## Serpina6 (Corticosteroid-binding globulin), Mus musculus [Q06770]

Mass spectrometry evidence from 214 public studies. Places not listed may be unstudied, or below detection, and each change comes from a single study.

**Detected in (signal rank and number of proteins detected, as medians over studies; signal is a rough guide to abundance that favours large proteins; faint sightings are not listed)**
- amniotic fluid; #43 of 530 (1 study)
- efferent mesenteric lymph; #39 of 350 (1 study)
- afferent mesenteric lymph; #38 of 330 (1 study)
- ascites; #82 of 1500 (2 studies, 67 to 98)
- blood plasma; #51 of 440 (19 studies, middle half 38 to 64)
- cerebrospinal fluid; #84 of 900 (8 studies, middle half 70 to 110)
- blood serum; #64 of 350 (7 studies, 30 to 90)
- synovial fluid; #160 of 2000 (1 study)
- brain interstitial fluid; #89 of 510 (1 study)
- peritoneal fluid; #53 of 160 (1 study)
- bronchoalveolar lavage fluid; #80 of 320 (5 studies, 59 to 320)
- mammary xenograft tumor (Homo sapiens with Mus musculus); #490 of 8100 (1 study)
- blood plasma (Mus musculus with Candida albicans); #120 of 450 (1 study)
- pancreatic epithelial cells; #610 of 5400 (1 study)
- epididymal white adipose tissue; #840 of 6200 (3 studies, 820 to 1000)
- saliva; #590 of 2700 (1 study)
- sciatic nerve; #1000 of 6400 (5 studies, 690 to 1500)
- urine; #330 of 640 (3 studies, 92 to 380)
- subcutaneous white adipose tissue; #1000 of 6100 (3 studies, 730 to 1500)
- embryo head; #1200 of 7400 (1 study)
- testis; #1400 of 8600 (3 studies, 1400 to 5700)
- neuroblastoma tumor; #1500 of 8200 (2 studies, 1000 to 2000)
- gonadal white adipose tissue; #560 of 1000 (1 study)
- tendon; #1100 of 3600 (1 study)
- skin; #990 of 2700 (3 studies, 900 to 3100)
- gonadal adipose tissue; #1600 of 6400 (1 study)
- aorta; #1500 of 4200 (2 studies, 860 to 2100)
- right atrium; #1700 of 5500 (1 study)
- visceral adipose tissue; #1900 of 6300 (2 studies, 1700 to 2100)
- subcutaneous adipose tissue; #1900 of 6200 (2 studies, 1500 to 2400)
- submandibular gland; #1500 of 3900 (1 study)
- sublingual gland; #1500 of 3900 (1 study)
- heart; #1600 of 4400 (17 studies, middle half 950 to 1900)
- adipose tissue; #2000 of 6500 (1 study)
- soleus muscle; #1700 of 4500 (6 studies, 630 to 3100)
- left atrium; #1900 of 5500 (1 study)
- rectus femoris muscle; #1400 of 2700 (1 study)
- neocortex; #1900 of 5100 (1 study)
- lung tumor; #1900 of 4400 (1 study)
- lung; #2300 of 5700 (16 studies, middle half 1800 to 2800)
- back skin; #1800 of 3600 (1 study)
- heart left ventricle; #2100 of 4600 (2 studies, 1600 to 2600)
- skeletal muscle; #1900 of 3700 (9 studies, middle half 1600 to 2100)
- ovary; #2600 of 6900 (2 studies, 1900 to 3300)
- paw skin; #2600 of 6900 (2 studies, 2100 to 3200)
- gastrocnemius muscle; #2000 of 3800 (4 studies, 1100 to 2800)
- brown adipose tissue; #2100 of 4300 (9 studies, middle half 1600 to 2400)
- left ventricle; #2200 of 4800 (5 studies, 1100 to 3000)
- diaphragm; #2600 of 6100 (1 study)
- dorsal root ganglion; #3200 of 8800 (2 studies)
- liver; #2600 of 5700 (46 studies, middle half 1900 to 3100)
- bone marrow; #3200 of 7600 (2 studies, 2500 to 3900)
- kidney; #2800 of 5700 (15 studies, middle half 2200 to 3200)
- right ventricle; #2700 of 4900 (3 studies, 1400 to 3000)
- embryonic cerebral cortex; #2900 of 5300 (1 study)
- cardiac outflow tract; #3100 of 6200 (1 study)
- intestine; #3600 of 7600 (3 studies, 1700 to 3600)
- thoracic aorta; #3600 of 7900 (1 study)
- hepatocytes; #3100 of 5900 (2 studies, 2400 to 3800)
- cecum; #2800 of 4200 (1 study)
- small intestine; #3800 of 6900 (1 study)
- spleen; #4300 of 8200 (6 studies, 1800 to 5700)
- brain; #4200 of 7500 (2 studies, 3100 to 5300)
- colon; #4900 of 8800 (3 studies, 4400 to 5500)
- hippocampus; #4700 of 6800 (1 study)
- cerebral cortex; #4700 of 6800 (1 study)
- pancreas; #5000 of 7400 (2 studies, 4700 to 5300)
- gonadal white adipocytes; #5200 of 7600 (1 study)

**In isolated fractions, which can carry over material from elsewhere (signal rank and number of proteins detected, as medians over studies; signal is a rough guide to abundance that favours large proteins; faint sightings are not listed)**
- blood serum, glycoprotein enrichment; #16 of 600 (1 study)
- blood serum, depleted of abundant proteins; #41 of 570 (3 studies, 30 to 45)
- blood serum, HDL; #56 of 610 (1 study)
- blood plasma, depleted of abundant proteins; #31 of 150 (2 studies)
- blood serum, VLDL; #220 of 960 (1 study)
- primary hepatocytes, culture medium; #770 of 2900 (1 study)

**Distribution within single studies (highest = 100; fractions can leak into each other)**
- right atrium 100, left atrium 74, left ventricle 49, right ventricle 33
- kidney 100, liver 86, brain 34
- subcutaneous white adipose tissue 100, gonadal adipose tissue 60, heart 48, skeletal muscle 45, down to brain 7
- sciatic nerve 100, paw skin 33, dorsal root ganglion 25, dorsal spinal cord 4
- fractions of 4T1 cells: small extracellular vesicles 100, motile vesicles 18, 2800 g pellet 13, large extracellular vesicles 10

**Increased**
- amniotic fluid of mouse fetuses; day 15 vs day 13: 2.5× (n=3)
- amniotic fluid of mouse fetuses; day 17 vs day 11: 10× (n=3)
- aorta arch of adult male Ldlr-/- mice; high-fat diet vs normal chow diet: 2× (n=5)
- blood plasma of mice; Stab2 knockout vs wild type: 2.1× (n=5)
- brown adipose tissue of adult male C57BL/6J mice; diet-induced obesity (high-fat diet) vs normal chow control: 1.7× (n=6)
- inguinal white adipose tissue of adult male C57BL/6J mice; high-fat diet-induced obesity vs chow-fed control: 2.5× (n=5)
- mitochondria isolated from liver of adult C3H/HeJ mice; DEN-induced tumor vs saline-treated liver: 6.2× (n=8)
- mitochondria isolated from liver of adult C3H/HeJ mice; DEN-induced tumor vs nontumor tissue of DEN-treated mice: 5× (n=9)
- liver tissue of adult male C57BL/6N mice on a high-fat diet vs liver tissue of adult male C57BL/6N mice on a chow diet; high-fat diet vs chow diet, both vehicle-treated: 1.7× (n=3)
- liver of mice; advanced NASH (fibrotic) vs normal: 1.8× (n=8)
- liver of mice; long-acting glucagon analogue vs vehicle, chow diet: 3.5× (n=4)
- liver of mice; long-acting glucagon analogue vs vehicle, wild type on high-fat diet: 4.6× (n=4)
- liver of mice; high-fat diet vs normal chow diet: 1.6× (n=8)
- lungs of adult mice with doxycycline-inducible Nedd4-2 deletion in lung epithelial cells and littermate controls; pirfenidone vs vehicle in Nedd4-2 conditional knockout mice: 1.6× (n=8)
- lung tissue of mice; bleomycin vs saline, in Vcan heterozygous mice: quantified only in Vcan+/- bleomycin (n=3)
- lung of adult C57BL/6J mice; bleomycin (21 days) vs PBS, in wild type: 1.8× (n=3)
- pancreas of mice; cerulein-induced acute pancreatitis vs sham: 3.1× (n=6)
- sciatic nerve of C57BL/6J mice; 14-week-old vs 4-week-old females: 1.7× (n=3)
- tears of adult female mice; corneal abrasion (18 h) vs basal, in Pax6+/+ mice: quantified only in Female WT abraded (n=5)
- tears of adult female mice; corneal abrasion (18 h) vs basal, in Pax6+/- mutant mice: 45× (n=5)
- testis of 11-month-old male mice; human aromatase overexpression (AROM+) vs wild type: 10× (n=3)
- testis of six-week-old male C57 mice; NHWD870 (4 mg/kg, 3 weeks) vs untreated: 1.4× (n=3)

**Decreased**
- splenic follicular B cells from mice, sorted and activated in culture with anti-IgM and IL-4 for 24 h; Myc knockout vs control: quantified only in Control (n=3)
- blood plasma of C57BL/6J wild-type mice; Candida albicans infection vs naive, in wild-type mice: 5.4× (n=6)
- blood plasma of TCRα-deficient mice; Candida albicans infection vs naive, in TCRα-deficient mice: 2.8× (n=6)
- blood plasma of 8-week-old C57BL/6J wild-type mice; yeast infection (72 h) vs naive, in wild-type mice: 5.4× (n=6)
- blood plasma of 8-week-old TCRα-knockout mice; yeast infection (72 h) vs naive, in TCRα-knockout mice: 2.8× (n=6)
- blood plasma of C57BL/6 (Black) mice; 5 days after Trypanosoma brucei brucei infection vs before infection, in control Black mice: 4× (n=4)
- blood plasma of haptoglobin-knockout mice; 5 days after Trypanosoma brucei brucei infection vs before infection, in haptoglobin-knockout mice: 2.7× (n=4)
- blood plasma of C57BL/6 (Black) mice; 12 days after Trypanosoma brucei brucei infection vs before infection, in control Black mice: 3.5× (n=3)
- serum of adult male DBA/2 mice; malaria-associated ARDS at 7 days post-infection vs uninfected control: 2.8× (n=4)
- serum of adult male DBA/2 mice; malaria-associated ARDS at 9 days post-infection vs uninfected control: 4.4× (n=4)
- TCA/acetone-precipitated serum of adult male DBA/2 mice; malaria-associated ARDS at 7 days post-infection vs uninfected control: 7.5× (n=4)
- TCA/acetone-precipitated serum of adult male DBA/2 mice; malaria-associated ARDS at 9 days post-infection vs uninfected control: 4.7× (n=4)
- brown adipose tissue of mice; Emc3 knockout vs floxed control: 1.6× (n=3)
- heart of young mice; cardiac-specific Cox10 knockout vs wild type: 1.3× (n=5)
- kidney of male mice; ischemia-reperfusion injury vs sham, both on methionine-deprived diet: 1.5× (n=3)
- liver of BALB/c nude mice; SEKI melanoma xenograft cachexia vs tumour-free controls, females: 1.4× (n=2)
- livers of adult female mice after 24 h fasting; hepatocyte Tsc1 knockout vs wild type: 1.5× (n=4)
- livers of adult female mice after 24 h fasting; hepatocyte Tsc1 knockout with RagA GTP vs wild type: 2.4× (n=4)
- lung of adult C57BL/6J mice; Adh5 knockout vs wild type, both bleomycin-treated: 1.6× (n=3)
- neocortex lysate of CD-1 mice; P0 vs E17: 2.7× (n=3)
- primary hepatocytes isolated from liver of adult male C57BL/6NTac mice and 2D-cultured vs liver of adult male C57BL/6NTac mice; 24 h 2D culture of primary hepatocytes vs whole liver: 6.2× (n=8)
- back skin of adult mice; imiquimod with vehicle gel vs vehicle gel only: 2× (n=6)

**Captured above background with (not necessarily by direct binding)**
- lysosome immunoprecipitates from liver of adult mice; LysoTag (L+) lysosome IP vs control (L-) IP: 40× (n=3)

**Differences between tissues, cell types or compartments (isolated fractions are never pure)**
- extracellular vesicles from mouse 4T1 breast cancer cells; MoVes vs small EVs: 4.5× lower (n=3)
- Mus musculus; dorsal spinal cord vs dorsal root ganglia: 6× lower (n=6)
- Mus musculus; kidney vs brain: 2.9× higher (n=2)
- Mus musculus nuclear extract; kidney vs liver, ZT4: 2.5× higher (n=3)
- heart tissue of mice; left atrium vs left ventricle: 1.5× higher (n=3)
- Mus musculus; liver vs brain: 2.5× higher (n=2)
- Mus musculus nuclear extract; lung vs liver, ZT7: 11× higher (n=3)
- Mus musculus nuclear extract; lung vs liver, ZT10: 3.7× higher (n=3)
- heart tissue of mice; right atrium vs right ventricle: 3× higher (n=3)
- soleus muscle of mice, dissected into parts; tendon vs muscle-tendon junction: 5.5× higher (n=4)